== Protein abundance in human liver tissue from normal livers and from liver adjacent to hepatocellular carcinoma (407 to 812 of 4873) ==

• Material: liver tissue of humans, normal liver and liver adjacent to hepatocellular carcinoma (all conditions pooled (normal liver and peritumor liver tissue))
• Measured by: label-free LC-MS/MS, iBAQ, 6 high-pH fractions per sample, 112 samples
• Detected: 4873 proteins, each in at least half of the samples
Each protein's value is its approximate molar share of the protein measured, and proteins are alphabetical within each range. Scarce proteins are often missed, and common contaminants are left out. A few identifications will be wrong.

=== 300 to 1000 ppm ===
Gene name,Name
A2M,Alpha-2-macroglobulin
ABCD3,ATP-binding cassette sub-family D member 3
ACAT2,"Acetyl-CoA acetyltransferase, cytosolic"
ACO2,"Aconitate hydratase, mitochondrial"
ACTR3,Actin-related protein 3
AK2,"Adenylate kinase 2, mitochondrial"
AK4,"Adenylate kinase 4, mitochondrial"
AKR1D1,Aldo-keto reductase family 1 member D1
ALAD,Delta-aminolevulinic acid dehydratase
ALDH1B1,"Aldehyde dehydrogenase X, mitochondrial"
ALDH5A1,"Succinate-semialdehyde dehydrogenase, mitochondrial"
ANXA7,Annexin A7
AOC3,Amine oxidase [copper-containing] 3
APOE,Apolipoprotein E
ARF4,ADP-ribosylation factor 4
ARF6,ADP-ribosylation factor 6
ARL6IP5,PRA1 family protein 3
ARPC2,Actin-related protein 2/3 complex subunit 2
ARPC4,Actin-related protein 2/3 complex subunit 4
ASPDH,Aspartate dehydrogenase domain-containing protein
ATP2A2,Sarcoplasmic/endoplasmic reticulum calcium ATPase 2
ATP5ME,"ATP synthase F(0) complex subunit e, mitochondrial"
ATP5MJ,"ATP synthase F(0) complex subunit j, mitochondrial"
B2M,Beta-2-microglobulin
BGN,Biglycan
C1QBP,"Complement component 1 Q subcomponent-binding protein, mitochondrial"
CAPZA2,F-actin-capping protein subunit alpha-2
CAPZB,F-actin-capping protein subunit beta
CBS,Cystathionine beta-synthase
CCT8,T-complex protein 1 subunit theta
CD59,CD59 glycoprotein
CDC42,Cell division control protein 42 homolog
CFL1,Cofilin-1
CKAP4,Cytoskeleton-associated protein 4
CPT2,"Carnitine O-palmitoyltransferase 2, mitochondrial"
CYC1,"Cytochrome c1, heme protein, mitochondrial"
CYCS,Cytochrome c
CYP27A1,"Sterol 26-hydroxylase, mitochondrial"
CYP8B1,7-alpha-hydroxycholest-4-en-3-one 12-alpha-hydroxylase
DBI,Acyl-CoA-binding protein
DHCR7,7-dehydrocholesterol reductase
DHRS7,Dehydrogenase/reductase SDR family member 7
DMGDH,"Dimethylglycine dehydrogenase, mitochondrial"
DNAJB9,DnaJ homolog subfamily B member 9
DPYS,Dihydropyrimidinase
DYNLL2,"Dynein light chain 2, cytoplasmic"
ECI2,Enoyl-CoA delta isomerase 2
EEF1G,Elongation factor 1-gamma
ENTPD5,Nucleoside diphosphate phosphatase ENTPD5
ERLIN2,Erlin-2
ERP44,Endoplasmic reticulum resident protein 44
ESD,S-formylglutathione hydrolase
FAM162A,Protein FAM162A
FDPS,Farnesyl pyrophosphate synthase
FN1,Fibronectin
FTH1,Ferritin heavy chain
GALK1,Galactokinase
GBE1,"1,4-alpha-glucan-branching enzyme"
GCDH,"Glutaryl-CoA dehydrogenase, mitochondrial"
GLDC,"Glycine dehydrogenase (decarboxylating), mitochondrial"
GLO1,Lactoylglutathione lyase
GLUL,Glutamine synthetase
H2BC21/H2BC11,Histone H2B type 2-E
H6PD,GDH/6PGL endoplasmic bifunctional protein
HAAO,"3-hydroxyanthranilate 3,4-dioxygenase"
HIBADH,"3-hydroxyisobutyrate dehydrogenase, mitochondrial"
HIBCH,"3-hydroxyisobutyryl-CoA hydrolase, mitochondrial"
HLA-A,"HLA class I histocompatibility antigen, A alpha chain"
HLA-DRA,"HLA class II histocompatibility antigen, DR alpha chain"
HNMT,Histamine N-methyltransferase
HNRNPA2B1,Heterogeneous nuclear ribonucleoproteins A2/B1
HNRNPK,Heterogeneous nuclear ribonucleoprotein K
HPX,Hemopexin
IGLL5/IGLC1,Immunoglobulin lambda-like polypeptide 5
MCCC2,"Methylcrotonoyl-CoA carboxylase beta chain, mitochondrial"
MCFD2,Multiple coagulation factor deficiency protein 2
MGST3,"Glutathione S-transferase 3, mitochondrial"
MLEC,Malectin
MMUT,"Methylmalonyl-CoA mutase, mitochondrial"
MPDU1,Mannose-P-dolichol utilization defect 1 protein
MSN,Moesin
MT-CO1,Cytochrome c oxidase subunit 1
MYH10,Myosin-10
NAPA,Alpha-soluble NSF attachment protein
NDUFA13,NADH dehydrogenase [ubiquinone] 1 alpha subcomplex subunit 13
NDUFAB1,"Acyl carrier protein, mitochondrial"
NDUFB1,NADH dehydrogenase [ubiquinone] 1 beta subcomplex subunit 1
NDUFB4,NADH dehydrogenase [ubiquinone] 1 beta subcomplex subunit 4
PGD,"6-phosphogluconate dehydrogenase, decarboxylating"
PKLR,Pyruvate kinase PKLR
PLS3,Plastin-3
PRELP,Prolargin
PRXL2A,Peroxiredoxin-like 2A
PSAP,Prosaposin
PSMA3,Proteasome subunit alpha type-3
PSMA5,Proteasome subunit alpha type-5
PSMA7,Proteasome subunit alpha type-7
QPRT,Nicotinate-nucleotide pyrophosphorylase [carboxylating]
RAB14,Ras-related protein Rab-14
RAB2A,Ras-related protein Rab-2A
RAB5C,Ras-related protein Rab-5C
RAB6A,Ras-related protein Rab-6A
RAB7A,Ras-related protein Rab-7a
RAC1,Ras-related C3 botulinum toxin substrate 1
RAN,GTP-binding nuclear protein Ran
RBP4,Retinol-binding protein 4
RDH11,Retinol dehydrogenase 11
REEP5,Receptor expression-enhancing protein 5
RER1,Protein RER1
RNH1,Ribonuclease inhibitor
RPL10A,Large ribosomal subunit protein uL1
RPL15,Large ribosomal subunit protein eL15
RPL19,Large ribosomal subunit protein eL19
RPL6,Large ribosomal subunit protein eL6
RPS12,Small ribosomal subunit protein eS12
RPS3,Small ribosomal subunit protein uS3
RPS3A,Small ribosomal subunit protein eS1
RPS5,Small ribosomal subunit protein uS7
RPS8,Small ribosomal subunit protein eS8
RRBP1,Ribosome-binding protein 1
S100A8,Protein S100-A8
SARDH,"Sarcosine dehydrogenase, mitochondrial"
SCCPDH,Saccharopine dehydrogenase-like oxidoreductase
SDHC,"Succinate dehydrogenase cytochrome b560 subunit, mitochondrial"
SHMT2,"Serine hydroxymethyltransferase, mitochondrial"
SLC25A15,Mitochondrial ornithine transporter 1
SLC37A4,Glucose-6-phosphate exchanger SLC37A4
SPCS2,Signal peptidase complex subunit 2
SRPRB,Signal recognition particle receptor subunit beta
SSR3,Translocon-associated protein subunit gamma
ST13/ST13P4/ST13P5,Hsc70-interacting protein
STT3A,Dolichyl-diphosphooligosaccharide--protein glycosyltransferase subunit STT3A
TMED2,Transmembrane emp24 domain-containing protein 2
TMPRSS6,Transmembrane protease serine 6
TUBB,Tubulin beta chain
UGT2B15,UDP-glucuronosyltransferase 2B15
VAT1,Synaptic vesicle membrane protein VAT-1 homolog
VCP,Transitional endoplasmic reticulum ATPase
VDAC3,Non-selective voltage-gated ion channel VDAC3
VTN,Vitronectin
YWHAB,14-3-3 protein beta/alpha

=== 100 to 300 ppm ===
Gene name,Name
AASS,"Alpha-aminoadipic semialdehyde synthase, mitochondrial"
ACAD11,Acyl-CoA dehydrogenase family member 11
ACOT1,Acyl-coenzyme A thioesterase 1
ACOT13,Acyl-coenzyme A thioesterase 13
ACSF2,"Medium-chain acyl-CoA ligase ACSF2, mitochondrial"
ACSM2A,"Acyl-coenzyme A synthetase ACSM2A, mitochondrial"
ACTA2,"Actin, aortic smooth muscle"
ADK,Adenosine kinase
AK3,"GTP:AMP phosphotransferase AK3, mitochondrial"
AKR1C2,Aldo-keto reductase family 1 member C2
AKR1C3,Aldo-keto reductase family 1 member C3
AKR7A2,Aflatoxin B1 aldehyde reductase member 2
ALDOA,Fructose-bisphosphate aldolase A
AMDHD1,Probable imidazolonepropionase
ANPEP,Aminopeptidase N
ANXA1,Annexin A1
AP2B1,AP-2 complex subunit beta
AP2S1,AP-2 complex subunit sigma
APEH,Acylamino-acid-releasing enzyme
APOH,Beta-2-glycoprotein 1
APRT,Adenine phosphoribosyltransferase
ARL8A,ADP-ribosylation factor-like protein 8A
ARPC1B,Actin-related protein 2/3 complex subunit 1B
ASAH1,Acid ceramidase
ASGR2,Asialoglycoprotein receptor 2
ATP5PO,"ATP synthase peripheral stalk subunit OSCP, mitochondrial"
BSG,Basigin
C11orf54,Ester hydrolase C11orf54
C4A,Complement C4-A
C4BPA,C4b-binding protein alpha chain
CALU,Calumenin
CAP1,Adenylyl cyclase-associated protein 1
CAPNS1,Calpain small subunit 1
CAPZA1,F-actin-capping protein subunit alpha-1
CAV1,Caveolin-1
CCT2,T-complex protein 1 subunit beta
CCT3,T-complex protein 1 subunit gamma
CCT4,T-complex protein 1 subunit delta
CCT5,T-complex protein 1 subunit epsilon
CCT6A,T-complex protein 1 subunit zeta
CCT7,T-complex protein 1 subunit eta
CD9,CD9 antigen
CERS2,Ceramide synthase 2
CFH,Complement factor H
CISD2,CDGSH iron-sulfur domain-containing protein 2
CLIC1,Chloride intracellular channel protein 1
CLTA,Clathrin light chain A
CMPK1,UMP-CMP kinase
CNPY2,Protein canopy homolog 2
COA3,"Cytochrome c oxidase assembly factor 3 homolog, mitochondrial"
COL14A1,Collagen alpha-1(XIV) chain
COL1A2,Collagen alpha-2(I) chain
COPA,Coatomer subunit alpha
COPZ1,Coatomer subunit zeta-1
COX5A,"Cytochrome c oxidase subunit 5A, mitochondrial"
COX6A1,"Cytochrome c oxidase subunit 6A1, mitochondrial"
COX7C,"Cytochrome c oxidase subunit 7C, mitochondrial"
CP,Ceruloplasmin
CPNE3,Copine-3
CPPED1,Serine/threonine-protein phosphatase CPPED1
CPT1A,"Carnitine O-palmitoyltransferase 1, liver isoform"
CRAT,Carnitine O-acetyltransferase
CS,"Citrate synthase, mitochondrial"
CTNNA1,Catenin alpha-1
CTNNB1,Catenin beta-1
CTSZ,Cathepsin Z
CYB5R1,NADH-cytochrome b5 reductase 1
DAO,D-amino-acid oxidase
DCN,Decorin
DDAH1,"N(G),N(G)-dimethylarginine dimethylaminohydrolase 1"
DDX39B,Spliceosome RNA helicase DDX39B
DHCR24,Delta(24)-sterol reductase
DHRS4,Dehydrogenase/reductase SDR family member 4
DLD,"Dihydrolipoyl dehydrogenase, mitochondrial"
DLST,"Dihydrolipoyllysine-residue succinyltransferase component of 2-oxoglutarate dehydrogenase complex, mitochondrial"
DPM3,Dolichol-phosphate mannosyltransferase subunit 3
DPT,Dermatopontin
EEF1B2,Elongation factor 1-beta
EEF1D,Elongation factor 1-delta
EHD3,EH domain-containing protein 3
EIF6,Eukaryotic translation initiation factor 6
EMILIN1,EMILIN-1
ENO3,Beta-enolase
ERH,Enhancer of rudimentary homolog
ERO1A,ERO1-like protein alpha
ERP29,Endoplasmic reticulum resident protein 29
FAHD2A/FAHD2B,"Oxaloacetate tautomerase FAHD2A, mitochondrial"
FBN1,Fibrillin-1
FCER1G,High affinity immunoglobulin epsilon receptor subunit gamma
FIS1,Mitochondrial fission 1 protein
FKBP2,Peptidyl-prolyl cis-trans isomerase FKBP2
FLNA,Filamin-A
FLNB,Filamin-B
GALE,UDP-glucose 4-epimerase
GAMT,Guanidinoacetate N-methyltransferase
GATD3,"Glutamine amidotransferase-like class 1 domain-containing protein 3, mitochondrial"
GC,Vitamin D-binding protein
GCSH,"Glycine cleavage system H protein, mitochondrial"
GDA,Guanine deaminase
GGT5,Glutathione hydrolase 5 proenzyme
GNG5,Guanine nucleotide-binding protein G(I)/G(S)/G(O) subunit gamma-5
GPX1,Glutathione peroxidase 1
GSR,"Glutathione reductase, mitochondrial"
GSTP1,Glutathione S-transferase P
GSTZ1,Maleylacetoacetate isomerase
GYS2,"Glycogen [starch] synthase, liver"
HACD3,Very-long-chain (3R)-3-hydroxyacyl-CoA dehydratase 3
HAGH,"Hydroxyacylglutathione hydrolase, mitochondrial"
HBG1,Hemoglobin subunit gamma-1
HDGF,Hepatoma-derived growth factor
HINT2,Adenosine 5'-monophosphoramidase HINT2
HLA-DRB1,"HLA class II histocompatibility antigen, DRB1 beta chain"
HNRNPC,Heterogeneous nuclear ribonucleoproteins C1/C2
HNRNPD,Heterogeneous nuclear ribonucleoprotein D0
HSD17B8,(3R)-3-hydroxyacyl-CoA dehydrogenase
HSPA1A,Heat shock 70 kDa protein 1A
HYOU1,Hypoxia up-regulated protein 1
IGLC6,Immunoglobulin lambda constant 6
IMMT,MICOS complex subunit MIC60
ISOC1,Isochorismatase domain-containing protein 1
ISOC2,Isochorismatase domain-containing protein 2
ITGA1,Integrin alpha-1
ITGB1,Integrin beta-1
LAMP1,Lysosome-associated membrane glycoprotein 1
LASP1,LIM and SH3 domain protein 1
LCP1,Plastin-2
LDHB,L-lactate dehydrogenase B chain
LGALS4,Galectin-4
LMNB1,Lamin-B1
LPCAT3,Lysophospholipid acyltransferase 5
LSS,Lanosterol synthase
LTA4H,Leukotriene A-4 hydrolase
MACROH2A1,Core histone macro-H2A.1
MFAP2,Microfibrillar-associated protein 2
MFAP4,Microfibril-associated glycoprotein 4
MGLL,Monoglyceride lipase
MSMO1,Methylsterol monooxygenase 1
MYDGF,Myeloid-derived growth factor
MYL9,Myosin regulatory light polypeptide 9
MYO1B,Unconventional myosin-Ib
NAMPT,Nicotinamide phosphoribosyltransferase
NAPRT,Nicotinate phosphoribosyltransferase
NAT8,N-acetyltransferase 8
NDUFA10,"NADH dehydrogenase [ubiquinone] 1 alpha subcomplex subunit 10, mitochondrial"
NDUFA11,NADH dehydrogenase [ubiquinone] 1 alpha subcomplex subunit 11
NDUFA12,NADH dehydrogenase [ubiquinone] 1 alpha subcomplex subunit 12
NDUFA8,NADH dehydrogenase [ubiquinone] 1 alpha subcomplex subunit 8
NDUFA9,"NADH dehydrogenase [ubiquinone] 1 alpha subcomplex subunit 9, mitochondrial"
NDUFB3,NADH dehydrogenase [ubiquinone] 1 beta subcomplex subunit 3
NDUFB8,"NADH dehydrogenase [ubiquinone] 1 beta subcomplex subunit 8, mitochondrial"
NDUFB9,NADH dehydrogenase [ubiquinone] 1 beta subcomplex subunit 9
NDUFC2/NDUFC2-KCTD14,NADH dehydrogenase [ubiquinone] 1 subunit C2
NDUFS1,"NADH-ubiquinone oxidoreductase 75 kDa subunit, mitochondrial"
NDUFS2,"NADH dehydrogenase [ubiquinone] iron-sulfur protein 2, mitochondrial"
NDUFS3,"NADH dehydrogenase [ubiquinone] iron-sulfur protein 3, mitochondrial"
NDUFV1,"NADH dehydrogenase [ubiquinone] flavoprotein 1, mitochondrial"
NIPSNAP3A,Protein NipSnap homolog 3A
NPM1,Nucleophosmin
NUCB1,Nucleobindin-1
NUDT5,ADP-sugar pyrophosphatase
OCIAD1,OCIA domain-containing protein 1
OCIAD2,OCIA domain-containing protein 2
OGDH,2-oxoglutarate dehydrogenase complex component E1
ORM2,Alpha-1-acid glycoprotein 2
PAICS,Bifunctional phosphoribosylaminoimidazole carboxylase/phosphoribosylaminoimidazole succinocarboxamide synthetase
PARVA,Alpha-parvin
PCBP1,Poly(rC)-binding protein 1
PCBP2,Poly(rC)-binding protein 2
PCCA,"Propionyl-CoA carboxylase alpha chain, mitochondrial"
PCCB,"Propionyl-CoA carboxylase beta chain, mitochondrial"
PDIA5,Protein disulfide-isomerase A5
PFKL,"ATP-dependent 6-phosphofructokinase, liver type"
PLEC,Plectin
PLG,Plasminogen
PNP,Purine nucleoside phosphorylase
PNPO,Pyridoxine-5'-phosphate oxidase
PON2,Serum paraoxonase/arylesterase 2
PPA2,"Inorganic pyrophosphatase 2, mitochondrial"
PPP1CA,Serine/threonine-protein phosphatase PP1-alpha catalytic subunit
PRDX5,"Peroxiredoxin-5, mitochondrial"
PSMA4,Proteasome subunit alpha type-4
PSMA6,Proteasome subunit alpha type-6
PSMB1,Proteasome subunit beta type-1
PSMB3,Proteasome subunit beta type-3
PTGES3,Prostaglandin E synthase 3
PXMP2,Peroxisomal membrane protein 2
RAB11B,Ras-related protein Rab-11B
RAB18,Ras-related protein Rab-18
RAD23B,UV excision repair protein RAD23 homolog B
RBP1,Retinol-binding protein 1
RCN1,Reticulocalbin-1
RGN,Regucalcin
RHOG,Rho-related GTP-binding protein RhoG
RPL11,Large ribosomal subunit protein uL5
RPL12,Large ribosomal subunit protein uL11
RPL14,Large ribosomal subunit protein eL14
RPL18A,Large ribosomal subunit protein eL20
RPL22,Large ribosomal subunit protein eL22
RPL23A,Large ribosomal subunit protein uL23
RPL26,Large ribosomal subunit protein uL24
RPL34,Large ribosomal subunit protein eL34
RPL35,Large ribosomal subunit protein uL29
RPL38,Large ribosomal subunit protein eL38
RPL4,Large ribosomal subunit protein uL4
RPS11,Small ribosomal subunit protein uS17
RPS19,Small ribosomal subunit protein eS19
RPS25,Small ribosomal subunit protein eS25
RPS4X,"Small ribosomal subunit protein eS4, X isoform"
RPS6,Small ribosomal subunit protein eS6
RTN4,Reticulon-4
S100A10,Protein S100-A10
S100A6,Protein S100-A6
S100A9,Protein S100-A9
SCARB2,Lysosome membrane protein 2
SEC11A,Signal peptidase complex catalytic subunit SEC11A
SEC13,Protein SEC13 homolog
SEC22B,Vesicle-trafficking protein SEC22b
SEC23A,Protein transport protein Sec23A
SEC61G,Protein transport protein Sec61 subunit gamma
SERPING1,Plasma protease C1 inhibitor
SET,Protein SET
SFN,14-3-3 protein sigma
SFXN5,Sideroflexin-5
SIGMAR1,Sigma non-opioid intracellular receptor 1
SLC25A18,Mitochondrial glutamate carrier 2
SLC25A4,ADP/ATP translocase 1
SLC31A1,High affinity copper uptake protein 1
SLC39A14,Metal cation symporter ZIP14
SLC4A1,Band 3 anion transport protein
SND1,Staphylococcal nuclease domain-containing protein 1
SPCS3,Signal peptidase complex subunit 3
SPR,Sepiapterin reductase
SPRYD4,SPRY domain-containing protein 4
SQOR,"Sulfide:quinone oxidoreductase, mitochondrial"
SRSF1,Serine/arginine-rich splicing factor 1
SRSF7,Serine/arginine-rich splicing factor 7
SSR1,Translocon-associated protein subunit alpha
STEAP3,Metalloreductase STEAP3
SUCLG1,"Succinate--CoA ligase [ADP/GDP-forming] subunit alpha, mitochondrial"
SYNJ2BP,Synaptojanin-2-binding protein
TCP1,T-complex protein 1 subunit alpha
TFG,Protein TFG
TGFBI,Transforming growth factor-beta-induced protein ig-h3
THEM6,Protein THEM6
TLN1,Talin-1
TMBIM6,Bax inhibitor 1
TMED5,Transmembrane emp24 domain-containing protein 5
TMEM109,Voltage-gated monoatomic cation channel TMEM109
TMSB4X,Thymosin beta-4
TOMM70,Mitochondrial import receptor subunit TOM70
TPM2,Tropomyosin beta chain
TPT1,Translationally-controlled tumor protein
TTC38,Tetratricopeptide repeat protein 38
TUBB2B,Tubulin beta-2B chain
TYMP,Thymidine phosphorylase
UBA1,Ubiquitin-like modifier-activating enzyme 1
UGT1A9,UDP-glucuronosyltransferase 1A9
UQCRFS1/UQCRFS1P1,"Cytochrome b-c1 complex subunit Rieske, mitochondrial"
UROC1,Urocanate hydratase
VAPA,Vesicle-associated membrane protein-associated protein A
VCL,Vinculin
VKORC1,Vitamin K epoxide reductase complex subunit 1
WDR1,WD repeat-containing protein 1
YWHAG,14-3-3 protein gamma
YWHAQ,14-3-3 protein theta